## RAB3A (Ras-related protein Rab-3A) in Macaca fascicularis

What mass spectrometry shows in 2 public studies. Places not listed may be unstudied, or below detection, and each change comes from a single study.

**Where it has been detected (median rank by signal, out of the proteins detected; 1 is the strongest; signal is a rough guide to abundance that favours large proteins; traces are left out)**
* cerebral cortex	#250 of 5300 (1 study)
* spinal cord	#590 of 5200 (1 study)

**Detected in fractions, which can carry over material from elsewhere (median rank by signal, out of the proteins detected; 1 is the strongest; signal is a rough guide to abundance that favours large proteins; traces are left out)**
* cerebral cortex, synaptosomes	#120 of 7900 (1 study)